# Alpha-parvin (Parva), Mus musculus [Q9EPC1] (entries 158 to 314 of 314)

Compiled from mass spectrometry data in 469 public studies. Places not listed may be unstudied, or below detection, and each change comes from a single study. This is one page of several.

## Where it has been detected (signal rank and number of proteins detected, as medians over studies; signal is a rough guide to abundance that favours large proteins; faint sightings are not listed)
• cerebellum  rank 3000 of 6700 (4 studies, 1300 to 3700)
• intestinal crypts  rank 2300 of 4100 (1 study)
• liver-recruited macrophages  rank 2500 of 4600 (1 study)
• C2C12 myotubes  rank 2300 of 3800 (3 studies, 990 to 2300)
• bone marrow  rank 3300 of 7600 (2 studies, 2900 to 3600)
• cultured microglia  rank 3200 of 7000 (1 study)
• cortico-hippocampal neurons  rank 2300 of 3800 (1 study)
• Paneth cells  rank 2600 of 4600 (1 study)
• hippocampus  rank 3100 of 6500 (11 studies, middle half 2700 to 3700)
• bone marrow neutrophils  rank 2200 of 3400 (1 study)
• prefrontal cortex  rank 2900 of 5600 (4 studies, 2200 to 3300)
• intestinal organoids  rank 2800 of 5300 (2 studies, 2500 to 3100)
• nucleus accumbens  rank 2900 of 5400 (1 study)
• hippocampal graft (Homo sapiens with Mus musculus)  rank 3500 of 7600 (1 study)
• testis  rank 3100 of 5900 (7 studies, 940 to 3700)
• head  rank 3100 of 5800 (1 study)
• Paneth cells (Mus musculus with Salmonella enterica)  rank 2800 of 4600 (1 study)
• neural progenitor cells  rank 2800 of 4600 (2 studies, 1400 to 4200)
• neuroblastoma tumor  rank 3800 of 8200 (2 studies, 3200 to 4300)
• MH22a cells  rank 3300 of 6300 (1 study)
• neural retina  rank 3300 of 6200 (2 studies, 2900 to 3800)
• Pfa1 cells  rank 2700 of 4100 (1 study)
• thymus  rank 3800 of 7900 (2 studies, 3100 to 4400)
• cortical GFP-negative cells  rank 3000 of 4700 (1 study)
• brain  rank 3400 of 6000 (25 studies, middle half 2700 to 3800)
• thalamus  rank 4200 of 8800 (1 study)
• ML-1 cells  rank 3800 of 7000 (1 study)
• cerebral cortex  rank 3800 of 6800 (3 studies, 2700 to 4100)
• cortical neurons  rank 3900 of 7000 (2 studies, 2500 to 5200)
• striatum  rank 4000 of 7200 (4 studies, 1900 to 4400)
• retina  rank 3600 of 5900 (4 studies, 2400 to 4700)
• hypothalamus  rank 4100 of 7100 (2 studies, 4000 to 4200)
• spermatogonia  rank 4300 of 7300 (1 study)
• microglia  rank 4600 of 7000 (3 studies, 2200 to 4700)
• primary neurons  rank 5700 of 9200 (1 study)

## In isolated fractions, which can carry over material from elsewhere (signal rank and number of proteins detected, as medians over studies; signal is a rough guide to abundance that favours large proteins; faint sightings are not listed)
• lung, nuclear extract  rank 140 of 7400 (1 study)
• brain microvessels, microvascular fragments  rank 340 of 9100 (1 study)
• lung, soluble fraction  rank 200 of 1900 (1 study)
• kidney, nuclear extract  rank 400 of 7200 (1 study)
• lung, insoluble fraction  rank 210 of 2000 (1 study)
• gonadal white adipocytes, culture medium  rank 670 of 6900 (1 study)
• Melan-A cells, extracellular vesicles  rank 240 of 830 (1 study)
• lung, extracellular vesicles  rank 460 of 2600 (1 study)
• liver, extracellular matrix  rank 480 of 2800 (1 study)
• primary myoblasts, cytoplasm  rank 640 of 3800 (1 study)
• embryonic fibroblasts, membranes  rank 680 of 3700 (1 study)
• astrocytes, culture medium  rank 660 of 3400 (1 study)
• embryonic fibroblasts, cytoplasm  rank 500 of 2000 (1 study)
• urinary bladder, integral membranes  rank 500 of 1800 (1 study)
• liver, nuclear extract  rank 1100 of 6500 (1 study)
• brain endothelial cells, extracellular vesicles  rank 990 of 4900 (1 study)
• C2C12 cells, cytoplasm  rank 1200 of 6900 (1 study)
• tail tendon, soluble fraction  rank 720 of 2500 (1 study)
• dermal microvascular endothelial cells, extracellular vesicles  rank 890 of 3300 (1 study)
• pancreas, soluble fraction  rank 1000 of 4000 (1 study)
• heart left ventricle, soluble fraction  rank 1200 of 5500 (1 study)
• E0771 LM2 cells, plasma membrane  rank 980 of 3300 (1 study)
• brown adipose tissue, mitochondria  rank 1100 of 4300 (1 study)

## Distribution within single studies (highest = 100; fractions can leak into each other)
• right atrium 100, left atrium 94, right ventricle 55, left ventricle 27
• mesangial cells 100, podocytes 61, glomerular endothelial cells 16
• kidney 100, liver 52, brain 30
• cultured microglia 100, microglia 25, BV-2 cells 1
• kidney 100, liver 56, brain 33
• lung 100, stomach 62, large intestine 54, subcutaneous white adipose tissue 36, down to brain 7
• sciatic nerve 100, dorsal root ganglion 56, paw skin 36, dorsal spinal cord 13
• fractions of 4T1 cells: small extracellular vesicles 100, blebbisomes 67, motile vesicles 58, large extracellular vesicles 39, down to 2800 g pellet 22

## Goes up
• trametinib plus nintedanib (3 days) vs untreated, in secreted proteins in concentrated culture supernatant of mouse 9091 pancreatic cancer cells: 1.6× (n=3)
• trametinib plus nintedanib (7 days) vs untreated, in secreted proteins in concentrated culture supernatant of mouse 9091 pancreatic cancer cells: 1.9× (n=3)
• sorafenib vs DMSO, in C2C12 mouse myotubes: 1.7× (n=3)
• C. rodentium-attached vs non-attached cells, wild-type infection at 6 dpi, in EpCAM+ colonic epithelial cells sorted from distal colon of C57BL/6 mice: 1.8× (n=3)
• C. rodentium-attached vs non-attached cells, CRM12 infection at 6 dpi, in EpCAM+ colonic epithelial cells sorted from distal colon of C57BL/6 mice: 1.9× (n=3)
• lysolecithin lesion at 14 dpi vs no injection, in corpus callosum of mice: 1.5× (n=5)
• Beng50 vs untreated, wild-type cells, in cultured mouse cells with wild-type ZNG1: 1.5× (n=4)
• serum/LIF steady state vs 2iL ground state, in mouse E14Tg2a embryonic stem cells: quantified only in SL steady state (n=3)
• 96 h vs 0 h, in mouse embryonic stem cell-derived gastruloids: quantified only in 96 h (n=3)
• 120 h vs 0 h, in mouse embryonic stem cell-derived gastruloids: 1.9× (n=3)
• heterozygous Chchd10 mutant knock-in vs wild type, in heart tissue of mice: 1.3× (n=4)
• high-fat diet-induced obesity vs chow-fed control, in inguinal white adipose tissue of adult male C57BL/6J mice: 1.7× (n=5)
• unilateral ureteral obstruction vs sham operation, in kidney of adult mice: 1.8× (n=5)
• cycloheximide vs control, in mouse NIH/3T3 fibroblasts: 1.6× (n=4)
• 24 h 2D culture of primary hepatocytes vs whole liver, in primary hepatocytes isolated from liver of adult male C57BL/6NTac mice and 2D-cultured vs liver of adult male C57BL/6NTac mice: 1.6× (n=8)
• NHWD870 (4 mg/kg, 3 weeks) vs untreated, in testis of six-week-old male C57 mice: 1.4× (n=3)

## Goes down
• angiotensin II infusion vs saline, in aorta segments of adult male Apoe-/- mice: 1.8× (n=48)
• angiotensin II infusion vs saline, in aorta segments of adult male Ldlr-/- mice: 1.7× (n=48)
• high-fat diet vs regular chow diet, 6 months, in aorta of Ldlr-deficient mice: 2.1× (n=4)
• wild-type C. rodentium-attached cells (6 dpi) vs uninfected, in EpCAM+ colonic epithelial cells sorted from distal colon of C57BL/6 mice: 1.3× (n=3)
• ZNG1 mutant vs wild type, both with Beng50, in cultured mouse cells with mutant ZNG1 vs cultured mouse cells with wild-type ZNG1: 1.5× (n=4)
• CYLD-deficient vs wild-type, day 4 of reprogramming, in mouse embryonic fibroblasts and early iPSC colonies during reprogramming with Yamanaka factors: 2.1× (n=3)
• Lonp1 siRNA knockdown (48 h) vs non-targeting siRNA, in immortalized mouse embryonic fibroblasts: 1.6× (n=3)
• Clpp knockout plus Lonp1 knockdown vs control, in immortalized mouse embryonic fibroblasts: 1.6× (n=3)
• 8 weeks high-fat diet vs 8 weeks regular chow, in epididymal visceral white adipose tissue of mice: 1.7× (n=5)
• 4 weeks high-fat diet then 4 weeks chow vs 8 weeks regular chow, in epididymal visceral white adipose tissue of mice: 2.6× (n=5)
• 48 h vs 0 h, in mouse embryonic stem cell-derived gastruloids: 2× (n=3)
• medium from Atg7 knockout adipocytes vs medium from wild type adipocytes, both on high-fat diet, in medium conditioned for 24 h by gonadal white adipose tissue adipocytes from high-fat-diet-fed mice: 5.1× (n=4)
• wild-type Citrobacter rodentium infection vs uninfected, in intestinal epithelial cells isolated from the colon of mice: 2× (n=2)
• SEKI melanoma xenograft cachexia vs tumour-free controls, females, in liver of BALB/c nude mice: 1.6× (n=2)
• SEKI melanoma xenograft cachexia vs tumour-free controls, males, in liver of BALB/c nude mice: 1.6× (n=2)
• bleomycin-induced fibrosis at day 28 vs healthy day 0, in lung tissue of mice: 1.6× (n=4)
• bleomycin vs saline, in Vcan heterozygous mice, in lung tissue of mice: 1.7× (n=3)
• bleomycin (21 days) vs PBS, in wild type, in lung of adult C57BL/6J mice: 1.5× (n=3)
• E15.5 vs E14, in neocortex lysate of CD-1 mice: 1.6× (n=3)
• smooth muscle-specific LRP1 knockout vs wild type, in superior mesenteric artery of 14-week-old mice: 2.6× (n=4)

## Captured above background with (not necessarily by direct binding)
• astrocyte TurboID pull-down vs tdTomato control pull-down, both PBS-injected, in streptavidin pull-downs of biotinylated proteins from cortex of adult mice with astrocyte-specific AAV expression: quantified only in TurboID PBS (n=3)
• Twinkle-K320E-APEX2 vs empty vector, in APEX2 proximity-labelling streptavidin pull-downs from mouse C2C12 myoblasts: quantified only in K320E-APEX2 (n=3)
• BirA*-ILK proximity labelling vs BirA* control, in streptavidin pull-downs of biotinylated proteins from mouse im-PSC-C2 pancreatic fibroblasts: quantified only in ILK bait (n=3)
• BirA*-PINCH proximity labelling vs BirA* control, in streptavidin pull-downs of biotinylated proteins from mouse im-PSC-C2 pancreatic fibroblasts: quantified only in PINCH bait (n=3)
• BirA*-α-parvin proximity labelling vs BirA* control, in streptavidin pull-downs of biotinylated proteins from mouse im-PSC-C2 pancreatic fibroblasts: quantified only in α-Parvin bait (n=3)

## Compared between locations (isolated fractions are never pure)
• MoVes vs small EVs, in extracellular vesicles from mouse 4T1 breast cancer cells: 1.5× lower (n=3)
• isolated brain endothelial cells vs full brain tissue, in Mus musculus: 6× higher (n=4)
• distal vs proximal colon epithelium, in Mus musculus: 2× higher (n=4)
• dorsal spinal cord vs dorsal root ganglia, in Mus musculus: 4.2× lower (n=6)
• crypt region (Paneth cell-enriched) vs smooth muscle, in laser-capture microdissected regions of mouse small intestine: 2× lower (n=3)
• kidney vs brain, in Mus musculus: 3.3× higher (n=2)
• kidney vs brain, in Mus musculus: 3× higher (n=2)
• kidney vs liver, ZT4, in Mus musculus nuclear extract: 3.4× higher (n=3)
• kidney vs liver, ZT7, in Mus musculus nuclear extract: 2.6× higher (n=3)
• left atrium vs left ventricle, in heart tissue of mice: 3.4× higher (n=3)
• liver vs brain, in Mus musculus: 1.8× higher (n=2)
• liver vs brain, in Mus musculus: 1.7× higher (n=2)
• lung vs liver, ZT7, in Mus musculus nuclear extract: 7.1× higher (n=3)
• lung vs liver, ZT10, in Mus musculus nuclear extract: 8.9× higher (n=3)
• mesangial cells vs endothelial cells, in Mus musculus: 6.3× higher (n=5)
• podocytes vs endothelial cells, in Mus musculus: 3.6× higher (n=5)
• right atrium vs right ventricle, in heart tissue of mice: 1.6× higher (n=3)
• epithelial cell-enriched fraction vs whole jejunum tissue, in Mus musculus: 2.7× lower (n=9)
• tendon vs central muscle, in soleus muscle of mice, dissected into parts: 2.9× higher (n=4)
• tendon vs muscle-tendon junction, in soleus muscle of mice, dissected into parts: 2.3× higher (n=4)

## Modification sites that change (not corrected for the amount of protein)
• S14 phosphorylation (Q9EPC1): 32 °C vs 37 °C, both in 350 mOsm/l medium, in quiescent primary lung fibroblasts from mice, grown to confluence in culture: 1.9× lower (n=2)
• S14 phosphorylation (Q9EPC1): Fgfr2 lacking exon 18 overexpression vs GFP, in mouse NMuMG mammary epithelial cells stably expressing the indicated construct: 2× lower (n=4)
• S14 and/or S19 phosphorylation (Q9EPC1): insulin (100 nM, 10 min) vs no insulin, in control cells, in mouse 3T3-L1 adipocytes differentiated in culture: 2.9× higher (n=6)
• S14 and/or S19 phosphorylation (Q9EPC1): antimycin A vs untreated, both insulin-stimulated, in mouse 3T3-L1 adipocytes differentiated in culture: 1.9× lower (n=4)
• S19 phosphorylation (Q9EPC1): 4OHT induction of cRAF-ErT2 (2 h) vs non-induced, both with DMSO, in Erk1-knockout, Erk2-null mouse embryonic stem cells expressing analogue-sensitive Erk2 Q103A and inducible cRAF-ErT2: 1.8× lower (n=3)
• S19 phosphorylation (Q9EPC1): 1-NM-PP1 vs DMSO pretreatment, both with 4OHT induction, in Erk1-knockout, Erk2-null mouse embryonic stem cells expressing analogue-sensitive Erk2 Q103A and inducible cRAF-ErT2: 1.6× higher (n=3)
• S19 phosphorylation (Q9EPC1): enalapril and metoprolol vs saline, in sham-operated mice, in left ventricle tissue of adult mice: 2.7× higher (n=6)
• S19 phosphorylation (Q9EPC1): 32 °C vs 37 °C, both in 350 mOsm/l medium, in quiescent primary lung fibroblasts from mice, grown to confluence in culture: 1.7× lower (n=2)
• S19 phosphorylation (Q9EPC1): Fgfr2 lacking exon 18 overexpression vs GFP, in mouse NMuMG mammary epithelial cells stably expressing the indicated construct: 1.9× lower (n=4)
• S19 phosphorylation (Q9EPC1): Fgfr2 lacking exon 18 vs full-length Fgfr2, in mouse NMuMG mammary epithelial cells stably expressing the indicated construct: 1.8× lower (n=4)
• S19 phosphorylation (Q9EPC1): Fgfr2 lacking exon 18 fused to Bicc1 vs full-length Fgfr2 fused to Bicc1, in mouse NMuMG mammary epithelial cells stably expressing the indicated construct: 2.1× lower (n=3)
• S28 phosphorylation (Q9EPC1): 32 °C vs 37 °C, both in 350 mOsm/l medium, in quiescent primary lung fibroblasts from mice, grown to confluence in culture: 3.7× lower (n=2)
• S4 phosphorylation (Q9EPC1): insulin stimulation vs no insulin, both untreated, in 3T3-L1 adipocytes differentiated in culture from fibroblasts: 1.6× lower (n=4)
• S4 phosphorylation (Q9EPC1): p38a deletion (4-hydroxytamoxifen) vs ethanol vehicle, in mouse mammary tumour cells with a conditional p38a (Mapk14) allele, SILAC-labelled cultures, phosphopeptide-enriched: 1.5× lower (n=7)
• S4 phosphorylation (Q9EPC1): day 3 vs day 1 after plating, Erk1 R84S, in mouse NIH3T3 cell clones stably expressing human Erk1: 3.2× lower (n=3)
• S4 and/or S8 phosphorylation (Q9EPC1): dexamethasone vs untreated, both insulin-stimulated, in mouse 3T3-L1 adipocytes differentiated in culture: 2.3× lower (n=4)
• S4 and/or S8 phosphorylation (Q9EPC1): TNF vs untreated, both insulin-stimulated, in mouse 3T3-L1 adipocytes differentiated in culture: 1.7× higher (n=4)
• S4 and/or S8 phosphorylation (Q9EPC1): dexamethasone vs untreated, both unstimulated, in mouse 3T3-L1 adipocytes differentiated in culture: 2.5× lower (n=4)
• S4 and/or S8 phosphorylation (Q9EPC1): TNF vs untreated, both unstimulated, in mouse 3T3-L1 adipocytes differentiated in culture: 1.7× higher (n=4)
• S8 phosphorylation (Q9EPC1): insulin stimulation vs no insulin, both untreated, in 3T3-L1 adipocytes differentiated in culture from fibroblasts: 1.7× lower (n=4)
• S8 phosphorylation (Q9EPC1): LY2090314 (100 nM, 20 min) vs DMSO, in mouse 3T3-L1 adipocytes differentiated in culture: 2.4× lower (n=4)
• S8 phosphorylation (Q9EPC1): HBSS starvation (1 h) vs fed DMEM, in ULK1-re-expressing cells, in ULK1/ULK2 double knockout mouse embryonic fibroblasts: 1.8× higher (n=5)
• S8 phosphorylation (Q9EPC1): 32 °C vs 37 °C, both in 350 mOsm/l medium, in quiescent primary lung fibroblasts from mice, grown to confluence in culture: 1.6× lower (n=2)
• S8 phosphorylation (Q9EPC1): day 3 vs day 1 after plating, Erk1 R84H, in mouse NIH3T3 cell clones stably expressing human Erk1: 2.1× lower (n=3)
• S8 phosphorylation (Q9EPC1): day 3 vs day 1 after plating, Erk1 R84S, in mouse NIH3T3 cell clones stably expressing human Erk1: 2.1× lower (n=3)
• S8 phosphorylation (Q9EPC1): Fgfr2 lacking exon 18 overexpression vs GFP, in mouse NMuMG mammary epithelial cells stably expressing the indicated construct: 1.7× lower (n=4)
• S8 phosphorylation (Q9EPC1): Fgfr2 lacking exon 18 vs full-length Fgfr2, in mouse NMuMG mammary epithelial cells stably expressing the indicated construct: 1.7× lower (n=4)
• S8 phosphorylation (Q9EPC1): Fgfr2 lacking exon 18 fused to Bicc1 vs full-length Fgfr2 fused to Bicc1, in mouse NMuMG mammary epithelial cells stably expressing the indicated construct: 2× lower (n=3)
• T3 phosphorylation (Q9EPC1): 32 °C vs 37 °C, both in 350 mOsm/l medium, in quiescent primary lung fibroblasts from mice, grown to confluence in culture: 1.8× lower (n=2)
• T3 phosphorylation (Q9EPC1): day 3 vs day 1 after plating, wild-type Erk1, in mouse NIH3T3 cell clones stably expressing human Erk1: 8.5× lower (n=3)